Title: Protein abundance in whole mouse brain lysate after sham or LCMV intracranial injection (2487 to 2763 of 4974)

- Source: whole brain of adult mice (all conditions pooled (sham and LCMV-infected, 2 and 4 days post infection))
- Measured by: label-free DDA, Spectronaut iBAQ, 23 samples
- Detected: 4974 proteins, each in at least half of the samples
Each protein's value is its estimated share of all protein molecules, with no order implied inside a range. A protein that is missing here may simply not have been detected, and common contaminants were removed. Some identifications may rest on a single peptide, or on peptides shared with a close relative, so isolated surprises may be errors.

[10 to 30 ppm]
Gene,Description
2410002F23Rik,RIKEN cDNA 2410002F23 gene
Aacs,Acetoacetyl-CoA synthetase
Abcf1,ATP-binding cassette sub-family F member 1
Ache,Acetylcholinesterase
Acot2,"Acyl-coenzyme A thioesterase 2, mitochondrial"
Acsl4,Long-chain-fatty-acid--CoA ligase 4
Adck1,AarF domain-containing protein kinase 1
Afdn,Afadin
Aifm3,Apoptosis-inducing factor 3
Akt1,RAC-alpha serine/threonine-protein kinase
Akt1s1,Proline-rich AKT1 substrate 1
Amt,"Aminomethyltransferase, mitochondrial"
Ankfy1,Rabankyrin-5
Ankrd63,Ankyrin repeat domain-containing protein 63
Apip,Methylthioribulose-1-phosphate dehydratase
Araf,Serine/threonine-protein kinase A-Raf
Arfgap2,ADP-ribosylation factor GTPase-activating protein 2
Arfgef2,Brefeldin A-inhibited guanine nucleotide-exchange protein 2
Arhgap5,Rho GTPase-activating protein 5
Arhgef33,Rho guanine nucleotide exchange factor 33
Aspscr1,Tether containing UBX domain for GLUT4
Ate1,Arginyl-tRNA--protein transferase 1
Atp2b2,Calcium-transporting ATPase
Avl9,Late secretory pathway protein AVL9 homolog
B2m,Beta-2-microglobulin
Baiap3,BAI1-associated protein 3
Bcam,Basal cell adhesion molecule
Bcat2,"Branched-chain-amino-acid aminotransferase, mitochondrial"
Bckdhb,"2-oxoisovalerate dehydrogenase subunit beta, mitochondrial"
Btf3,Transcription factor BTF3
Bud31,Protein BUD31 homolog
Camk2n1,Calcium/calmodulin-dependent protein kinase II inhibitor 1
Capn5,Calpain-5
Cbx1,Chromobox protein homolog 1
Ccdc124,Coiled-coil domain-containing protein 124
Cdc42ep2,Cdc42 effector protein 2
Cdc5l,Cell division cycle 5-like protein
Cers1,Ceramide synthase 1
Ces1c,Carboxylesterase 1C
Cfap36,Cilia- and flagella-associated protein 36
Chmp7,Charged multivesicular body protein 7
Clstn1,Calsyntenin-1
Cluh,Clustered mitochondria protein homolog
Cnr1,Cannabinoid receptor 1
Copg1,Coatomer subunit gamma-1
Cops7b,COP9 signalosome complex subunit 7b
Coq3,"Ubiquinone biosynthesis O-methyltransferase, mitochondrial"
Coq6,"Ubiquinone biosynthesis monooxygenase COQ6, mitochondrial"
Coq7,"NADPH-dependent 3-demethoxyubiquinone 3-hydroxylase, mitochondrial"
Cpt1c,Palmitoyl thioesterase CPT1C
Crbn,Protein cereblon
Crtc1,CREB-regulated transcription coactivator 1
Csad,Cysteine sulfinic acid decarboxylase
Csk,Tyrosine-protein kinase CSK
Ctps1,CTP synthase 1
Cttnbp2,Cortactin-binding protein 2
Daam1,Disheveled-associated activator of morphogenesis 1
Daam2,Disheveled-associated activator of morphogenesis 2
Dcun1d2,DCN1-like protein 2
Derl1,Derlin-1
Dgkg,Diacylglycerol kinase gamma
Dgkq,Diacylglycerol kinase theta
Dhodh,"Dihydroorotate dehydrogenase (quinone), mitochondrial"
Dnajc3,DnaJ homolog subfamily C member 3
Dr1,Protein Dr1
Drg1,Developmentally-regulated GTP-binding protein 1
Ecpas,Proteasome adapter and scaffold protein ECM29
Efl1,Elongation factor-like GTPase 1
Elavl4,ELAV-like protein 4
Elmo1,Engulfment and cell motility protein 1
Elp1,Elongator complex protein 1
Epha4,Ephrin type-A receptor 4
Ephb2,Ephrin type-B receptor 2
Ero1a,ERO1-like protein alpha
Faim,Fas apoptotic inhibitory molecule 1
Fam114a2,Protein FAM114A2
Fam169a,Soluble lamin-associated protein of 75 kDa
Fam98a,Protein FAM98A
Fbll1,RNA 2'-O-methyltransferase FBLL1
Fbxo3,F-box only protein 3
Fdx1,"Adrenodoxin, mitochondrial"
Fdx2,"Ferredoxin-2, mitochondrial"
Fgfr1op2,FGFR1 oncogene partner 2 homolog
Fto,Alpha-ketoglutarate-dependent dioxygenase FTO
Fxr2,Fragile X mental retardation syndrome-related protein 2
Gba2,Non-lysosomal glucosylceramidase
Gca,Grancalcin
Gfra2,GDNF family receptor alpha-2
Ggps1,Geranylgeranyl pyrophosphate synthase
Gm21992,Predicted gene 21992
GOLGA7B,Golgin subfamily A member 7B
Gpr37,Prosaposin receptor GPR37
Grm5,Metabotropic glutamate receptor 5
Gsdme,Gasdermin-E
Gucy1a1,Guanylate cyclase soluble subunit alpha-1
H1f10,"H1 histone family, member X"
Hacd2,Very-long-chain (3R)-3-hydroxyacyl-CoA dehydratase 2
Hdgfl2,Hepatoma-derived growth factor-related protein 2
Hebp2,Heme-binding protein 2
Hexa,Beta-hexosaminidase subunit alpha
Hhatl,Protein-cysteine N-palmitoyltransferase HHAT-like protein
Homer2,Homer protein homolog 2
Iba57,"Iron-sulfur cluster assembly factor IBA57, mitochondrial"
Ifit3,Interferon-induced protein with tetratricopeptide repeats 3
Ik,Protein Red
Ilvbl,2-hydroxyacyl-CoA lyase 2
Inf2,Inverted formin-2
Ipo4,Importin-4
Itih3,Inter-alpha-trypsin inhibitor heavy chain H3
Kcnma1,BK channel
Khdrbs2,"KH domain-containing, RNA-binding, signal transduction-associated protein 2"
Kifbp,KIF-binding protein
Lgmn,Legumain
Limch1,LIM and calponin homology domains-containing protein 1
Lnpep,Leucyl-cystinyl aminopeptidase
Lpar1,Lysophosphatidic acid receptor 1
Lpcat4,Lysophospholipid acyltransferase LPCAT4
Lrg1,Leucine-rich HEV glycoprotein
Lrrc4b,Leucine-rich repeat-containing protein 4B
Lsm14a,Protein LSM14 homolog A
Lysmd1,LysM and putative peptidoglycan-binding domain-containing protein 1
Lzic,Protein LZIC
Magi2,"Membrane-associated guanylate kinase, WW and PDZ domain-containing protein 2"
Mark1,Serine/threonine-protein kinase MARK1
Mavs,Mitochondrial antiviral-signaling protein
Mboat7,Membrane-bound acylglycerophosphatidylinositol O-acyltransferase MBOAT7
Micu1,"Calcium uptake protein 1, mitochondrial"
Miga2,Mitoguardin 2
Mindy1,Ubiquitin carboxyl-terminal hydrolase MINDY-1
Mlycd,"Malonyl-CoA decarboxylase, mitochondrial"
Mrpl11,Large ribosomal subunit protein uL11m
Mrpl16,Large ribosomal subunit protein uL16m
Mrpl18,Large ribosomal subunit protein uL18m
Mrpl22,Large ribosomal subunit protein uL22m
Mrpl39,Large ribosomal subunit protein mL39
Mrpl41,Large ribosomal subunit protein mL41
Mrpl55,Large ribosomal subunit protein mL55
Mrps16,Small ribosomal subunit protein bS16m
Mrps22,Small ribosomal subunit protein mS22
Mrps25,Small ribosomal subunit protein mS25
Mrps26,Small ribosomal subunit protein mS26
Mrps6,Small ribosomal subunit protein bS6m
Mrps7,Small ribosomal subunit protein uS7m
Msi1,RNA-binding protein Musashi homolog 1
Mtmr7,Phosphatidylinositol-3-phosphate phosphatase MTMR7
Myl6b,Myosin light chain 6B
Naa50,N-alpha-acetyltransferase 50
Nck2,Cytoplasmic protein NCK2
Ncoa5,Nuclear receptor coactivator 5
Ncstn,Nicastrin
Ndel1,Nuclear distribution protein nudE-like 1
Nek7,Serine/threonine-protein kinase Nek7
Npl,N-acetylneuraminate lyase
Nrbp1,Nuclear receptor-binding protein
Nsdhl,"Sterol-4-alpha-carboxylate 3-dehydrogenase, decarboxylating"
Nt5c3b,7-methylguanosine phosphate-specific 5'-nucleotidase
Nt5e,5'-nucleotidase
Nubpl,Iron-sulfur cluster transfer protein NUBPL
Nudt9,"ADP-ribose pyrophosphatase, mitochondrial"
Nup62,Nuclear pore glycoprotein p62
Nup93,Nuclear pore complex protein Nup93
Osbpl2,Oxysterol-binding protein-related protein 2
Otud6b,Deubiquitinase OTUD6B
Oxsm,"3-oxoacyl-[acyl-carrier-protein] synthase, mitochondrial"
Papss1,Bifunctional 3'-phosphoadenosine 5'-phosphosulfate synthase 1
Pcbp3,Poly(rC)-binding protein 3
Pcyt1a,Choline-phosphate cytidylyltransferase A
Pdzd11,PDZ domain-containing protein 11
Pelp1,"Proline-, glutamic acid- and leucine-rich protein 1"
Pex14,Peroxisomal membrane protein PEX14
Pgam2,Phosphoglycerate mutase 2
Phaf1,Phagosome assembly factor 1
Phkb,Phosphorylase b kinase regulatory subunit beta
Phospho1,Phosphoethanolamine/phosphocholine phosphatase
Pi4k2a,Phosphatidylinositol 4-kinase type 2-alpha
Pigs,GPI-anchor transamidase component PIGS
Pik3r4,Phosphoinositide 3-kinase regulatory subunit 4
Plcd1,"1-phosphatidylinositol 4,5-bisphosphate phosphodiesterase delta-1"
Plgrkt,Plasminogen receptor (KT)
Plxnb2,Plexin-B2
Pnkd,Probable thioesterase PNKD
Pnmal2,PNMA-like 2
Pnpt1,"Polyribonucleotide nucleotidyltransferase 1, mitochondrial"
Ppp2r2d,Serine/threonine-protein phosphatase 2A 55 kDa regulatory subunit B delta isoform
Prkab2,5'-AMP-activated protein kinase subunit beta-2
Prps2,Ribose-phosphate pyrophosphokinase 2
Prrc1,Protein PRRC1
Psme3,Proteasome activator complex subunit 3
Psmg1,Proteasome assembly chaperone 1
Ptcd3,Small ribosomal subunit protein mS39
Ptdss1,Phosphatidylserine synthase 1
Ptp4a2,Protein tyrosine phosphatase type IVA 2
Ptpn23,Tyrosine-protein phosphatase non-receptor type 23
Purg,Purine-rich element-binding protein gamma
Q8WUR0,Protein C19orf12 homolog
R3hdm2,R3H domain-containing protein 2
Rabac1,Prenylated Rab acceptor protein 1
Rabgef1,Rab5 GDP/GTP exchange factor
Ramac,RNA guanine-N7 methyltransferase activating subunit
Ranbp2,E3 SUMO-protein ligase RanBP2
Rasgrf1,Ras-specific guanine nucleotide-releasing factor 1
Retreg3,Reticulophagy regulator 3
Rgs14,Regulator of G-protein signaling 14
Rhobtb2,Rho-related BTB domain-containing protein 2
Rhot2,Mitochondrial Rho GTPase 2
Rp2,Protein XRP2
Rptor,Regulatory-associated protein of mTOR
Rras,Ras-related protein R-Ras
S100a11,Protein S100-A11
Samhd1,Deoxynucleoside triphosphate triphosphohydrolase SAMHD1
Scarb2,Lysosome membrane protein 2
Sec23ip,SEC23-interacting protein
Septin3,Neuronal-specific septin-3
Setd3,Actin-histidine N-methyltransferase
Sf3a3,Splicing factor 3A subunit 3
Sh2b1,SH2B adapter protein 1
Sh2d5,SH2 domain-containing protein 5
Sh3kbp1,SH3 domain-containing kinase-binding protein 1
Shisa7,Protein shisa-7
Slc14a1,Urea transporter 1
Slc20a2,Sodium-dependent phosphate transporter 2
Slc25a42,Mitochondrial coenzyme A transporter SLC25A42
Slc2a13,Proton myo-inositol cotransporter
Slc30a1,Proton-coupled zinc antiporter SLC30A1
Smad2,Mothers against decapentaplegic homolog 2
Smc3,Structural maintenance of chromosomes protein 3
Smim12,Small integral membrane protein 12
Smim20,Small integral membrane protein 20
Smim26,"Gene model 561, (NCBI)"
Smyd5,Protein-lysine N-trimethyltransferase SMYD5
Snrpc,U1 small nuclear ribonucleoprotein C
Snx17,Sorting nexin-17
Spire1,Protein spire homolog 1
Srrt,Serrate RNA effector molecule homolog
Stk11,Serine/threonine-protein kinase STK11
Stmn2,Stathmin-2
Stx8,Syntaxin-8
Suox,"Sulfite oxidase, mitochondrial"
Taok1,Serine/threonine-protein kinase TAO1
Tbc1d9b,TBC1 domain family member 9B
Tbcd,Tubulin-specific chaperone D
Tbcel,Tubulin-specific chaperone cofactor E-like protein
Tcerg1,Transcription elongation regulator 1
Tesc,Calcineurin B homologous protein 3
Tgm2,Protein-glutamine gamma-glutamyltransferase 2
Timm8a1,Mitochondrial import inner membrane translocase subunit Tim8 A
Tm9sf4,Transmembrane 9 superfamily member 4
Tmem229a,Transmembrane protein 229A
Tmem43,Transmembrane protein 43
Tnik,Tnik protein
Tnks1bp1,182 kDa tankyrase-1-binding protein
Top1,DNA topoisomerase 1
Top2b,DNA topoisomerase 2-beta
Tpbg,Trophoblast glycoprotein
Tpd52l1,Tpd52l1 protein
Trappc9,Trafficking protein particle complex subunit 9
Trio,Triple functional domain protein
Triqk,Triple QxxK/R motif-containing protein
Ttyh3,Protein tweety homolog 3
Ube2r2,Ubiquitin-conjugating enzyme E2 R2
Ubqln4,Ubiquilin-4
Ubtd2,Ubiquitin domain-containing protein 2
Uck1,Uridine-cytidine kinase 1
Usp15,Ubiquitin carboxyl-terminal hydrolase 15
Vgf,Neurosecretory protein VGF
Vkorc1,Vitamin K epoxide reductase complex subunit 1
Vps11,Vacuolar protein sorting-associated protein 11 homolog
Vps18,Vacuolar protein sorting-associated protein 18 homolog
Vps36,Vacuolar protein-sorting-associated protein 36
Vwa8,von Willebrand factor A domain-containing protein 8
Wasf2,Actin-binding protein WASF2
Wdr45,WD repeat domain phosphoinositide-interacting protein 4
Wfs1,Wolframin
Wipi2,WD repeat domain phosphoinositide-interacting protein 2
Wwox,WW domain-containing oxidoreductase
Zfand5,AN1-type zinc finger protein 5
Znf385a,Zinc finger protein 385A